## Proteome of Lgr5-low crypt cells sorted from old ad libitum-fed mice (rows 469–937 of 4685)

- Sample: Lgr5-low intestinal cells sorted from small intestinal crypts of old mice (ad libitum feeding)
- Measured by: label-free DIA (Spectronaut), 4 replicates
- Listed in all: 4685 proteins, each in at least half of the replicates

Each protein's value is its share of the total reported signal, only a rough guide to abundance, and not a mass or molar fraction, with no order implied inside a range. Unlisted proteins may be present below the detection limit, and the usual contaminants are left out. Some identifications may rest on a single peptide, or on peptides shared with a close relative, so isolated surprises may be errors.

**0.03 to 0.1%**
- Acaa1a – 3-ketoacyl-CoA thiolase A, peroxisomal
- Aco1 – Cytoplasmic aconitate hydratase
- Acsl1 – Long-chain-fatty-acid--CoA ligase 1
- Actr2 – Actin-related protein 2
- Afg2a – ATPase family gene 2 protein homolog A
- Akr1b1 – Aldo-keto reductase family 1 member B1
- Arcn1 – Coatomer subunit delta
- Arg2 – Arginase-2, mitochondrial
- Atp5f1e – ATP synthase F(1) complex subunit epsilon, mitochondrial
- Atp5mk – ATP synthase F(0) complex subunit k, mitochondrial
- Bpnt1 – 3'(2'),5'-bisphosphate nucleotidase 1
- C1qbp – Complement component 1 Q subcomponent-binding protein, mitochondrial
- Cand1 – Cullin-associated NEDD8-dissociated protein 1
- Cct7 – T-complex protein 1 subunit eta
- Chga – Chromogranin-A
- Cldn3 – Claudin-3
- Cldn7 – Claudin-7
- Clic1 – Chloride intracellular channel protein 1
- Cndp2 – Cytosolic non-specific dipeptidase
- Cotl1 – Coactosin-like protein
- Cryl1 – Lambda-crystallin homolog
- Csde1 – Cold shock domain-containing protein E1
- Cth – Cystathionine gamma-lyase
- Ctnna1 – Catenin alpha-1
- Dars1 – Aspartate--tRNA ligase, cytoplasmic
- Defa3/Defa8 – Alpha-defensin 3
- Dlat – Dihydrolipoyllysine-residue acetyltransferase component of pyruvate dehydrogenase complex, mitochondrial
- Dpysl2 – Dihydropyrimidinase-related protein 2
- Ebp – 3-beta-hydroxysteroid-Delta(8),Delta(7)-isomerase
- Eif3c – Eukaryotic translation initiation factor 3 subunit C
- Eif4a3 – Eukaryotic initiation factor 4A-III
- Eif6 – Eukaryotic translation initiation factor 6
- Ermp1 – Endoplasmic reticulum metallopeptidase 1
- Erp44 – Endoplasmic reticulum resident protein 44
- Etf1 – Eukaryotic peptide chain release factor subunit 1
- Fkbp2 – Peptidyl-prolyl cis-trans isomerase FKBP2
- Fth1 – Ferritin heavy chain
- Gars1 – Glycine--tRNA ligase
- Gfpt1 – Glutamine--fructose-6-phosphate aminotransferase [isomerizing] 1
- Gpa33 – Cell surface A33 antigen
- Gpd1l – Glycerol-3-phosphate dehydrogenase 1-like protein
- H2ac21 – Histone H2A type 2-B
- Hdlbp – Vigilin
- Hnrnpul2 – Heterogeneous nuclear ribonucleoprotein U-like protein 2
- Hsd17b4 – Peroxisomal multifunctional enzyme type 2
- Hspa1l – Heat shock 70 kDa protein 1-like
- Idh3g – Isocitrate dehydrogenase [NAD] subunit gamma 1, mitochondrial
- Immt – MICOS complex subunit Mic60
- Impdh2 – Inosine-5'-monophosphate dehydrogenase 2
- Khdrbs1 – KH domain-containing, RNA-binding, signal transduction-associated protein 1
- Krt20 – Keratin, type I cytoskeletal 20
- Lap3 – Cytosol aminopeptidase
- Lta4h – Leukotriene A-4 hydrolase
- Lypla1 – Acyl-protein thioesterase 1
- Marcks – Myristoylated alanine-rich C-kinase substrate
- Me2 – NAD-dependent malic enzyme, mitochondrial
- Mgst3 – Glutathione S-transferase 3, mitochondrial
- Mlec – Malectin
- Myh14 – Myosin-14
- Nars1 – Asparagine--tRNA ligase, cytoplasmic
- Ndufa10 – NADH dehydrogenase [ubiquinone] 1 alpha subcomplex subunit 10, mitochondrial
- Ndufb5 – NADH dehydrogenase [ubiquinone] 1 beta subcomplex subunit 5, mitochondrial
- Ndufc2 – NADH dehydrogenase [ubiquinone] 1 subunit C2
- Ndufs3 – NADH dehydrogenase [ubiquinone] iron-sulfur protein 3, mitochondrial
- Nucb1 – Nucleobindin-1
- Pdhb – Pyruvate dehydrogenase E1 component subunit beta, mitochondrial
- Pdxdc1 – Pyridoxal-dependent decarboxylase domain-containing protein 1
- Pigr – Polymeric immunoglobulin receptor
- Pih1d1 – PIH1 domain-containing protein 1
- Ppp1r1b – Protein phosphatase 1 regulatory subunit 1B
- Prpf19 – Pre-mRNA-processing factor 19
- Psma6 – Proteasome subunit alpha type-6
- Psmb1 – Proteasome subunit beta type-1
- Psmb4 – Proteasome subunit beta type-4
- Psmb6 – Proteasome subunit beta type-6
- Psmc2 – 26S proteasome regulatory subunit 7
- Rab2a – Ras-related protein Rab-2A
- Rab5a – Ras-related protein Rab-5A
- Rab7a – Ras-related protein Rab-7a
- Rab8a – Ras-related protein Rab-8A
- Rac1 – Ras-related C3 botulinum toxin substrate 1
- Raly – RNA-binding protein Raly
- Rap1a – Ras-related protein Rap-1A
- Rbmx – RNA-binding motif protein, X chromosome
- Rhoa – Transforming protein RhoA
- Rpl39 – Large ribosomal subunit protein eL39
- Rrbp1 – Ribosome-binding protein 1
- Sar1b – Small COPII coat GTPase SAR1B
- Sarnp – SAP domain-containing ribonucleoprotein
- Serbp1 – SERPINE1 mRNA-binding protein 1
- Serpinb6 – Serpin B6
- Sf3b3 – Splicing factor 3B subunit 3
- Shmt1 – Serine hydroxymethyltransferase, cytosolic
- Snrpa – U1 small nuclear ribonucleoprotein A
- Snrpb/Snrpn – Small nuclear ribonucleoprotein-associated protein B
- Snrpd1 – Small nuclear ribonucleoprotein Sm D1
- Snrpd2 – Small nuclear ribonucleoprotein Sm D2
- Snu13 – NHP2-like protein 1
- Srsf7 – Serine/arginine-rich splicing factor 7
- Ssr3 – Translocon-associated protein subunit gamma
- St13 – Hsc70-interacting protein
- Stt3a – Dolichyl-diphosphooligosaccharide--protein glycosyltransferase subunit STT3A
- Sucla2 – Succinate--CoA ligase [ADP-forming] subunit beta, mitochondrial
- Tgm2 – Protein-glutamine gamma-glutamyltransferase 2
- Tlr13 – Toll-like receptor 13
- Tpt1 – Translationally-controlled tumor protein
- Txnl1 – Thioredoxin-like protein 1
- Txnrd1 – Thioredoxin reductase 1, cytoplasmic
- Ube2d3 – Ubiquitin-conjugating enzyme E2 D3
- Ube2v1 – Ubiquitin-conjugating enzyme E2 variant 1
- Uqcr10 – Cytochrome b-c1 complex subunit 9
- Uqcrh – Cytochrome b-c1 complex subunit 6, mitochondrial
- Uqcrq – Cytochrome b-c1 complex subunit 8
- Vapa – Vesicle-associated membrane protein-associated protein A
- Vdac3 – Non-selective voltage-gated ion channel VDAC3

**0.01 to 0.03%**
- Abcd3 – ATP-binding cassette sub-family D member 3
- Acadm – Medium-chain specific acyl-CoA dehydrogenase, mitochondrial
- Acly – ATP-citrate synthase
- Acot7 – Cytosolic acyl coenzyme A thioester hydrolase
- Actr1b – Beta-centractin
- Adh5 – Alcohol dehydrogenase class-3
- Adk – Adenosine kinase
- Adrm1 – Proteasomal ubiquitin receptor ADRM1
- Adss2 – Adenylosuccinate synthetase isozyme 2
- Ahcyl2 – Putative adenosylhomocysteinase 3
- Ahsa1 – Activator of 90 kDa heat shock protein ATPase homolog 1
- Aifm1 – Apoptosis-inducing factor 1, mitochondrial
- Ak3 – GTP:AMP phosphotransferase AK3, mitochondrial
- Akr7a2 – Aflatoxin B1 aldehyde reductase member 2
- Alb – Albumin
- Alyref – THO complex subunit 4
- Ang4 – Angiogenin-4
- Anpep – Aminopeptidase N
- Ap1b1 – AP-1 complex subunit beta-1
- Apex1 – DNA repair nuclease/redox regulator APEX1
- Api5 – Apoptosis inhibitor 5
- Aprt – Adenine phosphoribosyltransferase
- Arhgap1 – Rho GTPase-activating protein 1
- Arl8a – ADP-ribosylation factor-like protein 8A
- Arpc1b – Actin-related protein 2/3 complex subunit 1B
- Arpc5 – Actin-related protein 2/3 complex subunit 5
- Atp2a2 – Sarcoplasmic/endoplasmic reticulum calcium ATPase 2
- Atp5if1 – ATPase inhibitor, mitochondrial
- Atp5mj – ATP synthase F(0) complex subunit j, mitochondrial
- B2m – Beta-2-microglobulin
- B4galnt2 – Beta-1,4 N-acetylgalactosaminyltransferase 2
- Banf1 – Barrier-to-autointegration factor
- Blmh – Bleomycin hydrolase
- Btf3 – Transcription factor BTF3
- Bub3 – Mitotic checkpoint protein BUB3
- Bzw1 – eIF5-mimic protein 2
- Cacybp – Calcyclin-binding protein
- Cap1 – Adenylyl cyclase-associated protein 1
- Caprin1 – Caprin-1
- Capza2 – F-actin-capping protein subunit alpha-2
- Capzb – F-actin-capping protein subunit beta
- Cat – Catalase
- Cbx3 – Chromobox protein homolog 3
- Ccar2 – Cell cycle and apoptosis regulator protein 2
- Cdc37 – Hsp90 co-chaperone Cdc37
- Cdc42 – Cell division control protein 42 homolog
- Cdk2 – Cyclin-dependent kinase 2
- Cdv3 – Protein CDV3
- Cept1 – Choline/ethanolaminephosphotransferase 1
- Ces1d – Carboxylesterase 1D
- Ces2a – Pyrethroid hydrolase Ces2a
- Chchd3 – MICOS complex subunit Mic19
- Chdh – Choline dehydrogenase, mitochondrial
- Cisd2 – CDGSH iron-sulfur domain-containing protein 2
- Cluh – Clustered mitochondria protein homolog
- Copb1 – Coatomer subunit beta
- Copb2 – Coatomer subunit beta'
- Copg1 – Coatomer subunit gamma-1
- Copz1 – Coatomer subunit zeta-1
- Coro1b – Coronin-1B
- Coro1c – Coronin-1C
- Cox7c – Cytochrome c oxidase subunit 7C, mitochondrial
- Cpt2 – Carnitine O-palmitoyltransferase 2, mitochondrial
- Cse1l – Exportin-2
- Ctbp2 – C-terminal-binding protein 2
- Ctnna2 – Catenin alpha-2
- Ctsb – Cathepsin B
- Ctsz – Cathepsin Z
- Dazap1 – DAZ-associated protein 1
- Dbt – Lipoamide acyltransferase component of branched-chain alpha-keto acid dehydrogenase complex, mitochondrial
- Ddb1 – DNA damage-binding protein 1
- Ddt – D-dopachrome decarboxylase
- Ddx21 – Nucleolar RNA helicase 2
- Ddx6 – Probable ATP-dependent RNA helicase DDX6
- Dek – Protein DEK
- Dera – Deoxyribose-phosphate aldolase
- Dhfr – Dihydrofolate reductase
- Dkc1 – H/ACA ribonucleoprotein complex subunit DKC1
- Dlst – Dihydrolipoyllysine-residue succinyltransferase component of 2-oxoglutarate dehydrogenase complex, mitochondrial
- Dnaja1 – DnaJ homolog subfamily A member 1
- Dsp – Desmoplakin
- Dync1h1 – Cytoplasmic dynein 1 heavy chain 1
- Dynll2 – Dynein light chain 2, cytoplasmic
- Echs1 – Enoyl-CoA hydratase, mitochondrial
- Eci1 – Enoyl-CoA delta isomerase 1, mitochondrial
- Edf1 – Endothelial differentiation-related factor 1
- Eif2s2 – Eukaryotic translation initiation factor 2 subunit 2
- Eif2s3x – Eukaryotic translation initiation factor 2 subunit 3, X-linked
- Eif2s3y – Eukaryotic translation initiation factor 2 subunit 3, Y-linked
- Eif3a – Eukaryotic translation initiation factor 3 subunit A
- Eif3b – Eukaryotic translation initiation factor 3 subunit B
- Eif3d – Eukaryotic translation initiation factor 3 subunit D
- Eif3f – Eukaryotic translation initiation factor 3 subunit F
- Eif3g – Eukaryotic translation initiation factor 3 subunit G
- Eif3i – Eukaryotic translation initiation factor 3 subunit I
- Eif3k – Eukaryotic translation initiation factor 3 subunit K
- Eif3l – Eukaryotic translation initiation factor 3 subunit L
- Eif4b – Eukaryotic translation initiation factor 4B
- Eif4g1 – Eukaryotic translation initiation factor 4 gamma 1
- Erap1 – Endoplasmic reticulum aminopeptidase 1
- Ergic1 – Endoplasmic reticulum-Golgi intermediate compartment protein 1
- Erlin2 – Erlin-2
- Erp29 – Endoplasmic reticulum resident protein 29
- Fabp6 – Gastrotropin
- Fasn – Fatty acid synthase
- Fbl – rRNA 2'-O-methyltransferase fibrillarin
- Fkbp1a – Peptidyl-prolyl cis-trans isomerase FKBP1A
- Fkbp3 – Peptidyl-prolyl cis-trans isomerase FKBP3
- Flnb – Filamin-B
- Fubp1 – Far upstream element-binding protein 1
- Fyco1 – FYVE and coiled-coil domain-containing protein 1
- Gale – UDP-glucose 4-epimerase
- Galk1 – Galactokinase
- Galm – Galactose mutarotase
- Galnt12 – Polypeptide N-acetylgalactosaminyltransferase 12
- Gart – Trifunctional purine biosynthetic protein adenosine-3
- Gcc2 – GRIP and coiled-coil domain-containing protein 2
- Gcg – Pro-glucagon
- Gfm1 – Elongation factor G, mitochondrial
- Gfus – GDP-L-fucose synthase
- Glo1 – Lactoylglutathione lyase
- Glod4 – Glyoxalase domain-containing protein 4
- Glrx – Glutaredoxin-1
- Glrx3 – Glutaredoxin-3
- Gmppb – Mannose-1-phosphate guanylyltransferase catalytic subunit beta
- Gna11 – Guanine nucleotide-binding protein subunit alpha-11
- Gng12 – Guanine nucleotide-binding protein G(I)/G(S)/G(O) subunit gamma-12
- Golm1 – Golgi membrane protein 1
- Got1 – Aspartate aminotransferase, cytoplasmic
- Gpd2 – Glycerol-3-phosphate dehydrogenase, mitochondrial
- Gpi – Glucose-6-phosphate isomerase
- Gpx1 – Glutathione peroxidase 1
- Gpx2 – Glutathione peroxidase 2
- Gspt1 – Eukaryotic peptide chain release factor GTP-binding subunit ERF3A
- Gsr – Glutathione reductase, mitochondrial
- Gstm3 – Glutathione S-transferase Mu 3
- Gstt1 – Glutathione S-transferase theta-1
- Gstt2 – Glutathione S-transferase theta-2
- Habp2 – Factor VII-activating protease
- Hars1 – Histidine--tRNA ligase, cytoplasmic
- Hbb-b1 – Hemoglobin subunit beta-1
- Hdac1 – Histone deacetylase 1
- Hm13 – Signal peptide peptidase
- Hmga1 – High mobility group protein HMG-I/HMG-Y
- Hmgb3 – High mobility group protein B3
- Hnf4a – Hepatocyte nuclear factor 4-alpha
- Hnrnpa0 – Heterogeneous nuclear ribonucleoprotein A0
- Hprt1 – Hypoxanthine-guanine phosphoribosyltransferase
- Hsd17b10 – 3-hydroxyacyl-CoA dehydrogenase type-2
- Hsd17b11 – Estradiol 17-beta-dehydrogenase 11
- Hsd17b12 – Very-long-chain 3-oxoacyl-CoA reductase
- Hsph1 – Heat shock protein 105 kDa
- Hyou1 – Hypoxia up-regulated protein 1
- Iars1 – Isoleucine--tRNA ligase, cytoplasmic
- Igkc – Immunoglobulin kappa constant
- Ilf2 – Interleukin enhancer-binding factor 2
- Impa1 – Inositol monophosphatase 1
- Iqgap1 – Ras GTPase-activating-like protein IQGAP1
- Irag2 – Inositol 1,4,5-triphosphate receptor associated 2
- Isyna1 – Inositol-3-phosphate synthase 1
- Itgb6 – Integrin beta-6
- Jup – Junction plakoglobin
- Kars1 – Lysine--tRNA ligase
- Kctd12 – BTB/POZ domain-containing protein KCTD12
- Kpnb1 – Importin subunit beta-1
- Lad1 – Ladinin-1
- Lamp2 – Lysosome-associated membrane glycoprotein 2
- Lbr – Delta(14)-sterol reductase LBR
- Lclat1 – Lysocardiolipin acyltransferase 1
- Letm1 – Mitochondrial proton/calcium exchanger protein
- Lgals9 – Galectin-9
- Lima1 – LIM domain and actin-binding protein 1
- Lmna – Prelamin-A/C
- Lmnb2 – Lamin-B2
- Lonp1 – Lon protease homolog, mitochondrial
- Magt1 – Dolichyl-diphosphooligosaccharide--protein glycosyltransferase subunit MAGT1
- Manf – Mesencephalic astrocyte-derived neurotrophic factor
- Maob – Amine oxidase [flavin-containing] B
- Mapk1 – Mitogen-activated protein kinase 1
- Mapk13 – Mitogen-activated protein kinase 13
- Mapre1 – Microtubule-associated protein RP/EB family member 1
- Matr3 – Matrin-3
- Mcm2 – DNA replication licensing factor MCM2
- Mcm3 – DNA replication licensing factor MCM3
- Mcm7 – DNA replication licensing factor MCM7
- Mcu – Calcium uniporter protein, mitochondrial
- Mgst1 – Microsomal glutathione S-transferase 1
- Mif – Macrophage migration inhibitory factor
- Mogs – Mannosyl-oligosaccharide glucosidase
- Mptx1 – Mucosal pentraxin
- Mrpl12 – Large ribosomal subunit protein bL12m
- Mrps34 – Small ribosomal subunit protein mS34
- Muc13 – Mucin-13
- Mvp – Major vault protein
- Mybbp1a – Myb-binding protein 1A
- Mylk – Myosin light chain kinase, smooth muscle
- Myo1d – Unconventional myosin-Id
- Myo6 – Unconventional myosin-VI
- Nap1l4 – Nucleosome assembly protein 1-like 4
- Napa – Alpha-soluble NSF attachment protein
- Nasp – Nuclear autoantigenic sperm protein
- Ndrg1 – Protein NDRG1
- Ndufa12 – NADH dehydrogenase [ubiquinone] 1 alpha subcomplex subunit 12
- Ndufa2 – NADH dehydrogenase [ubiquinone] 1 alpha subcomplex subunit 2
- Ndufa6 – NADH dehydrogenase [ubiquinone] 1 alpha subcomplex subunit 6
- Ndufa8 – NADH dehydrogenase [ubiquinone] 1 alpha subcomplex subunit 8
- Ndufab1 – Acyl carrier protein, mitochondrial
- Ndufb10 – NADH dehydrogenase [ubiquinone] 1 beta subcomplex subunit 10
- Ndufb4 – NADH dehydrogenase [ubiquinone] 1 beta subcomplex subunit 4
- Ndufb7 – NADH dehydrogenase [ubiquinone] 1 beta subcomplex subunit 7
- Ndufb8 – NADH dehydrogenase [ubiquinone] 1 beta subcomplex subunit 8, mitochondrial
- Ndufb9 – NADH dehydrogenase [ubiquinone] 1 beta subcomplex subunit 9
- Ndufs4 – NADH dehydrogenase [ubiquinone] iron-sulfur protein 4, mitochondrial
- Ndufs5 – NADH dehydrogenase [ubiquinone] iron-sulfur protein 5
- Ndufs7 – NADH dehydrogenase [ubiquinone] iron-sulfur protein 7, mitochondrial
- Ndufv1 – NADH dehydrogenase [ubiquinone] flavoprotein 1, mitochondrial
- Ndufv2 – NADH dehydrogenase [ubiquinone] flavoprotein 2, mitochondrial
- Nedd8 – Ubiquitin-like protein NEDD8
- Nherf1 – Na(+)/H(+) exchange regulatory cofactor NHE-RF1
- Nipsnap1 – Protein NipSnap homolog 1
- Nmt1 – Glycylpeptide N-tetradecanoyltransferase 1
- Nop56 – Nucleolar protein 56
- Npepps – Puromycin-sensitive aminopeptidase
- Nt5c – 5'(3')-deoxyribonucleotidase, cytosolic type
- Ociad2 – OCIA domain-containing protein 2
- Odr4 – Protein odr-4 homolog
- Ola1 – Obg-like ATPase 1
- Pabpn1 – Polyadenylate-binding protein 2
- Pafah1b3 – Platelet-activating factor acetylhydrolase IB subunit alpha1
- Pc – Pyruvate carboxylase, mitochondrial
- Pcbd1 – Pterin-4-alpha-carbinolamine dehydratase
- Pcgf6 – Polycomb group RING finger protein 6
- Pdcd4 – Programmed cell death protein 4
- Pdha1 – Pyruvate dehydrogenase E1 component subunit alpha, somatic form, mitochondrial
- Pdia5 – Protein disulfide-isomerase A5
- Pepd – Xaa-Pro dipeptidase
- Pgls – 6-phosphogluconolactonase
- Phgdh – D-3-phosphoglycerate dehydrogenase
- Plch1 – 1-phosphatidylinositol 4,5-bisphosphate phosphodiesterase eta-1
- Pls3 – Plastin-3
- Ppid – Peptidyl-prolyl cis-trans isomerase D
- Ppp1ca – Serine/threonine-protein phosphatase PP1-alpha catalytic subunit
- Ppp1cb – Serine/threonine-protein phosphatase PP1-beta catalytic subunit
- Ppp2ca – Serine/threonine-protein phosphatase 2A catalytic subunit alpha isoform
- Ppp2r1a – Serine/threonine-protein phosphatase 2A 65 kDa regulatory subunit A alpha isoform
- Prdx5 – Peroxiredoxin-5, mitochondrial
- Prep – Prolyl endopeptidase
- Prmt1 – Protein arginine N-methyltransferase 1
- Prpf8 – Pre-mRNA-processing-splicing factor 8
- Prpsap1 – Phosphoribosyl pyrophosphate synthase-associated protein 1
- Psma2 – Proteasome subunit alpha type-2
- Psmb10 – Proteasome subunit beta type-10
- Psmb2 – Proteasome subunit beta type-2
- Psmb7 – Proteasome subunit beta type-7
- Psmb8 – Proteasome subunit beta type-8
- Psmc1 – 26S proteasome regulatory subunit 4
- Psmc3 – 26S proteasome regulatory subunit 6A
- Psmc5 – 26S proteasome regulatory subunit 8
- Psmd11 – 26S proteasome non-ATPase regulatory subunit 11
- Psmd13 – 26S proteasome non-ATPase regulatory subunit 13
- Psmd4 – 26S proteasome non-ATPase regulatory subunit 4
- Psme2 – Proteasome activator complex subunit 2
- Ptpa – Serine/threonine-protein phosphatase 2A activator
- Puf60 – Poly(U)-binding-splicing factor PUF60
- Pycr3 – Pyrroline-5-carboxylate reductase 3
- Pygb – Glycogen phosphorylase, brain form
- Q91V76 – Ester hydrolase C11orf54 homolog
- Qdpr – Dihydropteridine reductase
- Rab10 – Ras-related protein Rab-10
- Rab18 – Ras-related protein Rab-18
- Rabggta – Geranylgeranyl transferase type-2 subunit alpha
- Rad23b – UV excision repair protein RAD23 homolog B
- Rars1 – Arginine--tRNA ligase, cytoplasmic
- Rbbp4 – Histone-binding protein RBBP4
- Rbm14 – RNA-binding protein 14
- Rbm39 – RNA-binding protein 39
- Rbm8a – RNA-binding protein 8A
- Rnh1 – Ribonuclease inhibitor
- Rnpep – Aminopeptidase B
- Rpl29 – Large ribosomal subunit protein eL29
- Rpl36 – Large ribosomal subunit protein eL36
- Rpl36a – Large ribosomal subunit protein eL42
- Rps15 – Small ribosomal subunit protein uS19
- Rps6ka1 – Ribosomal protein S6 kinase alpha-1
- Rtcb – RNA-splicing ligase RtcB homolog
- Rtn1 – Reticulon-1
- Rtn3 – Reticulon-3
- Ruvbl1 – RuvB-like 1
- Ruvbl2 – RuvB-like 2
- Samm50 – Sorting and assembly machinery component 50 homolog
- Sars1 – Serine--tRNA ligase, cytoplasmic
- Scin – Scinderin
- Scp2 – Sterol carrier protein 2
- Sec31a – Protein transport protein Sec31A
- Sec61g – Protein transport protein Sec61 subunit gamma
- Selenbp1 – Methanethiol oxidase
- Sf3b1 – Splicing factor 3B subunit 1
- Sfxn1 – Sideroflexin-1
- Sh3bgrl3 – SH3 domain-binding glutamic acid-rich-like protein 3
- Slc16a1 – Monocarboxylate transporter 1
- Slc25a1 – Tricarboxylate transport protein, mitochondrial
- Slc25a10 – Mitochondrial dicarboxylate carrier
- Slc25a11 – Mitochondrial 2-oxoglutarate/malate carrier protein
- Snrnp200 – U5 small nuclear ribonucleoprotein 200 kDa helicase
- Snrnp70 – U1 small nuclear ribonucleoprotein 70 kDa
- Snrpa1 – U2 small nuclear ribonucleoprotein A'
- Snrpe – Small nuclear ribonucleoprotein E
- Sord – Sorbitol dehydrogenase
- Spcs2 – Signal peptidase complex subunit 2
- Spr – Sepiapterin reductase
- Sptan1 – Spectrin alpha chain, non-erythrocytic 1
- Sptbn1 – Spectrin beta chain, non-erythrocytic 1
- Sqor – Sulfide:quinone oxidoreductase, mitochondrial
- Srm – Spermidine synthase
- Srrm2 – Serine/arginine repetitive matrix protein 2
- Srsf6 – Serine/arginine-rich splicing factor 6
- Ssb – Lupus La protein homolog
- Ssr4 – Translocon-associated protein subunit delta
- Ssrp1 – FACT complex subunit SSRP1
- Stard10 – START domain-containing protein 10
- Sub1 – Activated RNA polymerase II transcriptional coactivator p15
- Suclg1 – Succinate--CoA ligase [ADP/GDP-forming] subunit alpha, mitochondrial
- Sult1d1 – Sulfotransferase 1 family member D1
- Supt16h – FACT complex subunit SPT16
- Tars1 – Threonine--tRNA ligase 1, cytoplasmic
- Tecr – Very-long-chain enoyl-CoA reductase
- Timm13 – Mitochondrial import inner membrane translocase subunit Tim13
- Tm9sf3 – Transmembrane 9 superfamily member 3
- Tmed10 – Transmembrane emp24 domain-containing protein 10
- Tmed4 – Transmembrane emp24 domain-containing protein 4
- Tmed9 – Transmembrane emp24 domain-containing protein 9
- Tomm22 – Mitochondrial import receptor subunit TOM22 homolog
- Top1 – DNA topoisomerase 1
- Top2a – DNA topoisomerase 2-alpha
- Tra2b – Transformer-2 protein homolog beta
- Trim23 – E3 ubiquitin-protein ligase TRIM23
- Twf1 – Twinfilin-1
- Txndc12 – Thioredoxin domain-containing protein 12
- Txndc17 – Thioredoxin domain-containing protein 17
- U2surp – U2 snRNP-associated SURP motif-containing protein
- Ubxn1 – UBX domain-containing protein 1
- Ufm1 – Ubiquitin-fold modifier 1
- Ugdh – UDP-glucose 6-dehydrogenase
- Uggt1 – UDP-glucose:glycoprotein glucosyltransferase 1
- Ugt1a1 – UDP-glucuronosyltransferase 1A1
- Ugt2a3 – UDP-glucuronosyltransferase 2A3
- Uqcr11 – Cytochrome b-c1 complex subunit 10
- Usp14 – Ubiquitin carboxyl-terminal hydrolase 14
- Usp5 – Ubiquitin carboxyl-terminal hydrolase 5
- Vat1 – Synaptic vesicle membrane protein VAT-1 homolog
- Vim – Vimentin
- Vps35 – Vacuolar protein sorting-associated protein 35
- Xpnpep1 – Xaa-Pro aminopeptidase 1
- Ywhah – 14-3-3 protein eta